# Mus musculus Ift80 (Intraflagellar transport protein 80 homolog)

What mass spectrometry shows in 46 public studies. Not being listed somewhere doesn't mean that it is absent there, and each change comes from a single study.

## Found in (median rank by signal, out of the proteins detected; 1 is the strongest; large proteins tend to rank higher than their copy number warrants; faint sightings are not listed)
- round spermatids — rank 1600 of 6100 (2 studies, 1500 to 1700)
- primary neurons — rank 2800 of 9200 (1 study)
- sperm — rank 1800 of 2700 (1 study)
- testis — rank 2500 of 5500 (6 studies, 1200 to 5100)
- cortical astrocytes — rank 2900 of 6500 (1 study)
- B16-F10 cells — rank 3300 of 7400 (1 study)
- alveolar type 2 cells — rank 2400 of 3700 (1 study)
- spermatocytes — rank 3300 of 7000 (1 study)
- forebrain — rank 3600 of 7600 (1 study)
- NSC-34 cells — rank 3500 of 6300 (1 study)
- tenocytes — rank 3500 of 6200 (1 study)
- kidney — rank 4700 of 11000 (1 study)
- retina — rank 4000 of 7300 (1 study)
- mini-oocytes — rank 3700 of 6000 (1 study)
- CD8+ T cells — rank 4400 of 7700 (1 study)
- embryo head — rank 4300 of 7400 (1 study)
- striatum — rank 4600 of 8300 (2 studies, 4500 to 4800)
- somites — rank 4400 of 7500 (1 study)
- anterior presomitic mesoderm — rank 4500 of 7500 (1 study)
- dorsal root ganglion — rank 5000 of 8800 (2 studies, 4100 to 5900)
- brain endothelial cells — rank 4600 of 7200 (1 study)
- CD4+ T cells — rank 4700 of 7400 (2 studies, 4700 to 4800)
- posterior presomitic mesoderm — rank 4800 of 7400 (1 study)
- spermatogonia — rank 4800 of 7300 (1 study)
- embryonic stem cells — rank 4800 of 7200 (1 study)
- glomeruli — rank 5600 of 9700 (1 study)
- MIN6 cells — rank 5300 of 8300 (1 study)
- lung — rank 4900 of 7100 (4 studies, 3200 to 5800)
- podocytes — rank 5000 of 7400 (1 study)
- embryonic fibroblasts — rank 5700 of 8600 (2 studies, 5500 to 6000)
- blood progenitor cells — rank 5700 of 8300 (1 study)
- brain — rank 6600 of 9900 (1 study)

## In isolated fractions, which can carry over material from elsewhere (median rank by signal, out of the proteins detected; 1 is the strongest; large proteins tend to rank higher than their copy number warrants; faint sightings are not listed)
- retina photoreceptor segments, photoreceptor segments — rank 650 of 3000 (1 study)

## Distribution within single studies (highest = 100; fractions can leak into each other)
- liver 100, kidney 65, brain 18

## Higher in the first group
- CD3/CD28 stimulation for 48 h vs not stimulated, Foxk1 knockout — CD8+ T cells from wild-type mice — 1.7x (n=4)
- ethanol vs untreated, in wild-type cells — mouse kidney medullary (KM) cells — quantified only in WT EtOH (n=3)
- early pachytene vs zygotene spermatocytes — sorted male germ cells from mouse testis — 2x (n=3)

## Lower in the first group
- Myc knockout vs control — splenic follicular B cells from mice, sorted and activated in culture with anti-IgM and IL-4 for 24 h — 3.4x (n=3)
- Compound 27 Elovl1 inhibitor (7 days) vs vehicle — membrane fraction of bone marrow cells from INR leukemic mice co-cultured with bone marrow endothelial cells — 1.7x (n=3)
- CD3/CD28 activation for 24 h vs non-stimulated, empty vector — primary CD4+ T cells from mice transduced with an empty vector — 1.8x (n=4)
- ischemia-reperfusion injury vs sham, both on methionine-deprived diet — kidney of male mice — 1.6x (n=3)
- NHWD870 (4 mg/kg, 3 weeks) vs untreated — testis of six-week-old male C57 mice — 1.4x (n=3)

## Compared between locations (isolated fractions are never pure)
- dorsal spinal cord vs dorsal root ganglia — Mus musculus — 10x lower (n=6)
- kidney vs brain — Mus musculus — 3.5x higher (n=2)
- liver vs brain — Mus musculus — 5.4x higher (n=2)
- nucleus vs whole cell input — mouse neural stem cells — 1.8x higher (n=4)